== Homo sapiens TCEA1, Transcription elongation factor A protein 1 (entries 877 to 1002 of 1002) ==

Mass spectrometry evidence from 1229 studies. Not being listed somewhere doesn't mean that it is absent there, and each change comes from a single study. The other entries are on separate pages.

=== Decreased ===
day 10 of neuronal differentiation vs undifferentiated iPSCs, in human KOLF2.1J iPSCs differentiated into neurons in culture: 1.7-fold (n=5)
day 14 of neuronal differentiation vs undifferentiated iPSCs, in human KOLF2.1J iPSCs differentiated into neurons in culture: 2.3-fold (n=5)
day 21 of neuronal differentiation vs undifferentiated iPSCs, in human KOLF2.1J iPSCs differentiated into neurons in culture: 3-fold (n=5)
day 28 of neuronal differentiation vs undifferentiated iPSCs, in human KOLF2.1J iPSCs differentiated into neurons in culture: 2.5-fold (n=5)
day 5 vs day 0 of doxycycline-induced NGN3 differentiation, in human NGN3-inducible iPSC-derived neurons (NGN3m line) differentiated in culture: 3.2-fold (n=3)
day 5 vs day 3 of doxycycline-induced NGN3 differentiation, in human NGN3-inducible iPSC-derived neurons (NGN3m line) differentiated in culture: 2.5-fold (n=3)
day 4 of differentiation vs day 0 iPSCs, in human Ff-I01 iPSCs differentiated into hepatocyte-like cells in 2D culture: 1.3-fold (n=2)
day 7 of differentiation vs day 0 iPSCs, in human Ff-I01 iPSCs differentiated into hepatocyte-like cells in 2D culture: 1.8-fold (n=3)
day 9 of differentiation vs day 0 iPSCs, in human Ff-I01 iPSCs differentiated into hepatocyte-like cells in 2D culture: 1.7-fold (n=3)
day 11 of differentiation vs day 0 iPSCs, in human Ff-I01 iPSCs differentiated into hepatocyte-like cells in 2D culture: 2.1-fold (n=3); this study has 3 more such comparisons
CDS2 knockout vs control sgRNA, in human K562 leukemia cells: 1.6-fold (n=4)
differentiation day 3 (72 h) vs proliferating myoblasts (day -1), in immortalized human KM155C25 skeletal muscle satellite cells: 1.3-fold (n=3)
differentiation day 4 (96 h) vs proliferating myoblasts (day -1), in immortalized human KM155C25 skeletal muscle satellite cells: 1.4-fold (n=3)
10 nM R1881 vs ethanol vehicle, in human LNCaP cells grown in charcoal-stripped serum medium: 1.7-fold (n=3)
day 15 of differentiation vs day 0, wild type, in human LUHMES cells differentiated towards neurons in culture: 1.6-fold (n=3)
M1 macrophages vs monocytes, in monocyte-derived myeloid cells from healthy human blood donors vs monocytes from healthy human blood donors: 3.4-fold (n=3)
M2 macrophages vs monocytes, in monocyte-derived myeloid cells from healthy human blood donors vs monocytes from healthy human blood donors: 2.8-fold (n=3)
TGF-β1 (10 days) vs untreated, in human MCF10A cells: 1.4-fold (n=2)
co-culture with neural progenitor cells vs spheroids alone, in human MCF-7 breast cancer cells FACS-sorted from 3D spheroids: 1.3-fold (n=4)
palbociclib (7 days) vs DMSO, in serum-containing medium, in human MDA-MB-231 breast cancer cells: 2.7-fold (n=2)
palbociclib (7 days) vs DMSO, serum-free medium for the last 24 h, in human MDA-MB-231 breast cancer cells: 2.5-fold (n=3)
palbociclib (7 days) vs DMSO, in serum-free culture medium of human MDA-MB-231 breast cancer cells: 1.7-fold (n=3)
CPYPP (10 µM, 24 h) vs untreated, in human MDA-MB-435 cells: 1.6-fold (n=2)
differentiation time point 10 vs time point 1, in human iPSC-derived patterned motor neurons: 2.1-fold (n=2)
IGF1 supplementation vs none, day 5 of differentiation, in primary human myotubes differentiated in culture from skeletal muscle myoblasts in serum-free medium: 2.3-fold (n=4)
IGF1 supplementation vs none, day 7 of differentiation, in primary human myotubes differentiated in culture from skeletal muscle myoblasts in serum-free medium: 2.3-fold (n=4)
IGF1 supplementation vs none, day 9 of differentiation, in primary human myotubes differentiated in culture from skeletal muscle myoblasts in serum-free medium: 1.7-fold (n=4)
3D neurosphere culture vs 2D monolayer culture, in iPSC-derived neural stem cells from human donors: 1.3-fold (n=5)
RMC-7977 (168 h) vs DMSO, in human PANC-1 pancreatic cancer cells: 1.6-fold (n=3)
PC3 prostate cancer cells vs benign RWPE-1 cells, both in MEM, in human PC3 prostate cancer cells vs human RWPE-1 benign prostate epithelial cells: 3.8-fold (n=3)
day 18 vs day 0 of neuronal induction, 3D culture, in human ReNcell neural stem cells differentiated into neurons: 1.8-fold (n=2)
palbociclib 6 days vs 2 days, in human RPE1 cells arrested in G1 with palbociclib: 1.5-fold (n=3)
palbociclib alone (enlarged) vs palbociclib plus Torin1 for 6 days, in human RPE1 cells arrested in G1 with palbociclib: 1.3-fold (n=3)
retinoic acid in 10% FBS for 6 days vs undifferentiated, in human SH-SY5Y neuroblastoma cells: 1.7-fold (n=3)
differentiation for 10 days vs undifferentiated, wild type, in human SH-SY5Y neuroblastoma cells: 1.5-fold (n=3)
3D culture vs 2D culture, in human SK-HEP-1 hepatocellular carcinoma cells: 1.5-fold (n=4)
2 days after wounding vs 1 day after wounding, in full-thickness skin biopsies from leg wounds of healthy older adults: 2-fold (n=14)
7 days after wounding vs 1 day after wounding, in full-thickness skin biopsies from leg wounds of healthy older adults: 1.8-fold (n=14)
EPEC-1 TirAA infection (2 h) vs uninfected, in human SNU-C5 colorectal cancer cells: 1.3-fold (n=2)
TNF plus cycloheximide (24 h) vs before treatment, in culture supernatant of human THP-1 cells: 1.5-fold (n=4)
PMA-differentiated M0 macrophages vs undifferentiated THP-1 monocytes, in PMA-differentiated human THP-1 macrophages vs human THP-1 cells: 2.5-fold (n=3)
2% DMSO vs N2B27 medium without DMSO, in human naive pluripotent stem cells differentiated in 2D culture toward trophectoderm: 2.6-fold
TBXT-inhibiting DARPin D4 vs control DARPin E3_5, both with non-targeting sgRNA, in human UM-Chor1 chordoma cells expressing Cas9: 1.5-fold (n=3)
TBXT-inhibiting DARPin D4 vs control DARPin E3_5, both with IGFBP3 knockout, in human UM-Chor1 chordoma cells expressing Cas9: 1.6-fold (n=3)
aging vs control, in human WI-38 fibroblast cells: 4-fold

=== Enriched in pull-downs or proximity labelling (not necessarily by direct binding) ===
FLAG-AK2 pull-down vs empty vector pull-down, both SDA crosslinked in cells, in anti-FLAG pull-downs from human 293 cells transfected with FLAG-AK2 vs anti-FLAG pull-downs from human 293 cells transfected with empty vector: 2.6-fold (n=3)
GST-Spike tail (1237-1273) pull-down vs GST alone, in glutathione-Sepharose pull-downs from human 293T cell lysate: quantified only in Full tail (n=3)
ARNTL pull-down vs IgG, enzalutamide-resistant 42D cells, in RIME pull-downs from human 42D enzalutamide-resistant prostate cancer cells: 5.6-fold (n=4)
BirA*-ARGLU1 pull-down vs BirA* alone, both vehicle-treated, in BioID streptavidin pull-downs of BirA*-ARGLU1 from human Flp-In T-REx 293 cells vs streptavidin pull-downs of BirA* control from human Flp-In T-REx 293 cells: quantified only in ARGLU1 vehicle (n=2)
IQGAP3 promoter region 1 DNA pull-down vs control pull-down, in biotinylated DNA pull-downs from nuclear extracts of human glioblastoma stem cells: 5.4-fold (n=2)
RBM42-APEX2 pull-down vs parental control without APEX2, untreated, in streptavidin pull-downs of biotinylated nuclear proteins from human HCT116 cells: quantified only in RBM42-APEX2 untreated (n=3)
RBM42-APEX2 pull-down vs parental control without APEX2, both etoposide-treated, in streptavidin pull-downs of biotinylated nuclear proteins from human HCT116 cells: quantified only in RBM42-APEX2 etoposide (n=3)
EdU-biotin nascent DNA pull-down vs no biotin-azide control, in nascent DNA iPOND pull-downs from human HCT116 cells: quantified only in untreated (n=3)
EYA4-APEX vs cytosolic APEX, in APEX proximity-labelling streptavidin pull-downs from human HEK293 cells expressing mu-opioid receptor: 6.1-fold (n=3)
K57A-Rlig1 pull-down vs bead control, menadione-treated cells, in pull-downs with recombinant K57A-Rlig1 from lysates of human HEK293 Rlig1-knockout cells vs pull-downs with beads alone from lysates of human HEK293 Rlig1-knockout cells: 2.9-fold (n=3)
ZBTB11-GFP pull-down vs GFP alone, in anti-GFP chromatin pull-downs from human HEK293T cells with doxycycline-induced GFP-tagged protein: quantified only in ZBTB11-GFP (n=2)
ZBTB7A-GFP pull-down vs GFP alone, in anti-GFP chromatin pull-downs from human HEK293T cells with doxycycline-induced GFP-tagged protein: quantified only in ZBTB7A-GFP (n=2)
Flag-p62 pull-down vs empty vector pull-down, in anti-Flag pull-downs from human HEK293T cells: quantified only in Flag-p62 (n=3)
SAD P protein wild-type pull-down vs negative control pull-down, in pull-downs from human HEK293T cells: 4-fold (n=3)
SAD P protein S179P mutant pull-down vs negative control pull-down, in pull-downs from human HEK293T cells: 3.6-fold (n=3)
APEX2-lamin A fusion vs free APEX2, in streptavidin pull-downs of biotinylated proteins from live human HEK293T cells expressing APEX2 constructs: 2.3-fold (n=4)
MYB ChIP vs IgG ChIP, both DMSO-treated, in ChIP pull-downs of crosslinked chromatin from human Jurkat cells: 2.3-fold (n=4)
ARNTL pull-down vs IgG, cells in FBS, in RIME pull-downs from human LNCaP prostate cancer cells: 2.5-fold (n=4)
ARNTL pull-down vs IgG, cells treated with enzalutamide for 48 h, in RIME pull-downs from human LNCaP prostate cancer cells: 2.7-fold (n=4)
ERα BAR vs no-primary-antibody control, in BAR pull-downs from human MCF7 cells: 4.2-fold (n=3)
ERα pull-down vs IgG, both dTRIM24-treated, in RIME pull-downs from human MCF-7 cells: quantified only in ER dTRIM24 (n=4)
anti-ER pull-down vs rabbit IgG, both DMSO-treated, in RIME pull-downs from human MCF7 cells: 4.2-fold (n=4)
anti-ER pull-down vs rabbit IgG, both Nutlin-treated, in RIME pull-downs from human MCF7 cells: 3.2-fold (n=4)
C/EBPα p30-BirA vs BirA alone, in neutravidin pull-downs of biotinylated proteins from human NB4 cells expressing BirA ligase: 2.7-fold (n=4)
anti-PCGF6 pull-down vs rabbit IgG, DMSO-treated cells, in RIME pull-downs from human OCI-Ly7 lymphoma cells: 2.6-fold (n=4)
CHD1 pull-down vs IgG control, in anti-CHD1 RIME pull-downs of cross-linked chromatin from human prostate cancer cells vs anti-IgG RIME pull-downs of cross-linked chromatin from human prostate cancer cells: quantified only in CHD1 IP (n=2)
HA-RPB3 pull-down vs untagged control pull-down, in anti-HA pull-downs of the chromatin fraction from human U2OS SPT6-AID cells: quantified only in HA-RPB3 control (n=3)
AR pull-down vs normal rabbit serum control pull-down, both with DHT for 2 h, in RIME chromatin pull-downs from human VCaP cells: 13-fold (n=3)

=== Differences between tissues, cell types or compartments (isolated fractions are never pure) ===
embryonal carcinoma cells vs foreskin fibroblasts, in Homo sapiens: 28-fold higher (n=3)
heparin cation exchange peak vs protein extract, in guanidine-HCl extracts of thoracic aortic aneurysm tissue from patients: 17-fold higher (n=4)
nucleus vs cytosol, resting cells, in Homo sapiens CD4+ T cells: 2.3-fold lower (n=3)
membrane/organelle fraction vs cytosol, resting cells, in Homo sapiens CD4+ T cells: 1.6-fold lower (n=3)
CD8+ T cells vs B cells, in Homo sapiens: 1.6-fold lower (n=4)
cortical plate vs ventricular zone, in microdissected layers of human developing neocortex: 2.3-fold lower (n=4, technical repeats)
embryonic stem cells vs foreskin fibroblasts, in Homo sapiens: 25-fold higher (n=3)
fibroblasts vs embryonic stem cells, in Homo sapiens: 1.8-fold lower (n=3)
fibroblasts vs iPSCs, in Homo sapiens: 1.4-fold lower (n=3)
foreskin fibroblasts vs H9 embryonic stem cells, in Homo sapiens: 1.4-fold lower (n=3)
foreskin fibroblasts vs HS980 embryonic stem cells, in Homo sapiens: 1.7-fold lower (n=3)
HCT116 vs HCT15 cells, both with BSA vehicle, in Homo sapiens: 1.9-fold higher (n=6)
HUVECs vs iPSCs, in Homo sapiens: 2-fold lower (n=3)
hiPS cells vs HEK293 cells, both carrying inducible KRAB-dCas9, in Homo sapiens: 2.5-fold higher (n=3)
KURAMOCHI vs OVSAHO cells, in Homo sapiens: 1.8-fold higher (n=6)
liver sinusoidal endothelial cells vs hepatocytes, in Homo sapiens: 6.9-fold higher (n=3)
low-density vs normal-density neutrophils, both from G-CSF-treated donors, in Homo sapiens: 4.3-fold higher (n=6)
monocytes vs CD8+ T cells, in Homo sapiens: 2.1-fold lower (n=4)
hSYN1::dTomato+ neurons vs SOX2::EGFP+ progenitors at day 60, in Homo sapiens: 1.4-fold lower (n=3)
PC3 vs 22RV1 cells, both vehicle controls in full medium, in Homo sapiens: 5.8-fold lower (n=2)
fibroblast-like synoviocytes vs mesenchymal stromal cells, in Homo sapiens: 1.9-fold lower (n=5)

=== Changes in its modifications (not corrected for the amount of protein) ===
S100 phosphorylation (P23193): advanced heart failure vs non-failing control, in left ventricle myocardium of adult humans: 1.7-fold higher (n=8)
S100 phosphorylation (P23193): activation for 6 h vs unstimulated, in human Jurkat T cells: 1.5-fold lower (n=3)
S100 phosphorylation (P23193): long-term oestrogen deprivation (LTED) vs estradiol-supplemented wild type, in human MCF7 breast cancer cells: 2.5-fold higher (n=3)
S100 phosphorylation (P23193): okadaic acid vs untreated, in human retinal pigment epithelial cells: 1.3-fold lower (n=3)
S100 phosphorylation (P23193): 2 µM rosiglitazone vs solvent control, in differentiated human SGBS adipocytes at day 12: 2.1-fold lower (n=4)
S100 phosphorylation (A0A1W2PPZ5): SCF (8 min) vs untreated, in human skin-derived mast cells cultured from skin: 1.6-fold higher (n=3)
S100 phosphorylation (A0A1W2PPZ5): SCF (8 min) vs untreated, in human skin-derived mast cells cultured from foreskin tissue: 1.6-fold higher (n=3)
S109 phosphorylation (P23193): monkeypox virus infection (24 h) vs mock, in human foreskin fibroblast HFF-1 cells: quantified only in MPXV 24 h (n=5)
S114 phosphorylation (A0A1W2PRL9): DYRK1A(WT)-SFB overexpression vs parental, in human RPE-1 retinal pigment epithelial cells: 1.4-fold higher (n=4)
S114 phosphorylation (A0A1W2PRL9): kinase-dead DYRK1A(K188R)-SFB vs wild-type DYRK1A-SFB overexpression, in human RPE-1 retinal pigment epithelial cells: 1.6-fold lower (n=4)
S114 phosphorylation (A0A1W2PPZ5): 4 days vs 0 min of differentiation, in human pluripotent stem cells differentiating into cerebral organoids: 1.8-fold lower (n=4)
S114 phosphorylation (A0A1W2PPZ5): 8 days vs 0 min of differentiation, in human pluripotent stem cells differentiating into cerebral organoids: 1.6-fold lower (n=4)
S135 phosphorylation (P23193): USP7 inhibitor (4 h) vs untreated, in human retinal pigment epithelial cells: 1.8-fold higher (n=2)
S135 phosphorylation (P23193): okadaic acid vs untreated, in human retinal pigment epithelial cells: 1.5-fold higher (n=3)
S57 phosphorylation (P23193): USP7 inhibitor (2 h) vs untreated, in human retinal pigment epithelial cells: 1.6-fold higher (n=3)
S57 phosphorylation (P23193): okadaic acid vs untreated, in human retinal pigment epithelial cells: 1.7-fold higher (n=3)
S81 phosphorylation (P23193): 30 min anti-IgM stimulation vs unstimulated, both with DMSO solvent, in human BL-2 Burkitt lymphoma cells: 4.7-fold higher (n=2)
S81 phosphorylation (P23193): 10% serum (10 min) vs untreated, in human BT-474 cells: 8.9-fold higher (n=4)
S81 phosphorylation (P23193): 10% serum (10 min) vs untreated, in human cardiac myocytes (HCM) in culture: 4.4-fold higher (n=4)
S81 phosphorylation (P23193): MRTX1257 (24 h) vs DMSO, in human NCI-H358 lung cancer cells: 3.2-fold lower (n=4)
S81 phosphorylation (P23193): 10% serum (10 min) vs untreated, in human HaCaT cells: 37-fold higher (n=4)
S81 phosphorylation (P23193): PIM3 overexpression vs control, in human liver cancer cells: 2.4-fold lower (n=3)
S81 phosphorylation (P23193): 10% serum (10 min) vs untreated, in human ML-1 cells: 2.2-fold higher (n=4)
S81 phosphorylation (P23193): okadaic acid vs untreated, in human retinal pigment epithelial cells: 6.7-fold higher (n=3)
S81 phosphorylation (A0A1W2PPZ5): SCF (8 min) vs untreated, in human skin-derived mast cells cultured from skin: quantified only in SCF 8 min (n=3)
S81 phosphorylation (A0A1W2PPZ5): SCF (30 min) vs untreated, in human skin-derived mast cells cultured from skin: quantified only in SCF 30 min (n=3)
S81 phosphorylation (A0A1W2PPZ5): SCF (8 min) vs untreated, in human skin-derived mast cells cultured from foreskin tissue: quantified only in SCF 8 min (n=3)
S81 phosphorylation (A0A1W2PPZ5): SCF (30 min) vs untreated, in human skin-derived mast cells cultured from foreskin tissue: quantified only in SCF 30 min (n=3)
S97 phosphorylation (P23193): cisplatin for 24 h vs untreated, V5 control cells, in human OVCAR5 ovarian cancer cells: quantified only in V5 cisplatin 24h (n=4)
S97 phosphorylation (P23193): 2 µM rosiglitazone vs solvent control, in differentiated human SGBS adipocytes at day 12: 1.9-fold lower (n=4)
S97 phosphorylation (P23193): differentiated adipocytes (solvent) vs preadipocytes, in differentiated human SGBS adipocytes at day 12 vs human SGBS preadipocytes: quantified only in solvent (n=4)
T58 phosphorylation (P23193): CRP-XL (10 µg/ml, 5 min) vs resting, in washed blood platelets from healthy adult volunteers: 1.9-fold higher (n=5)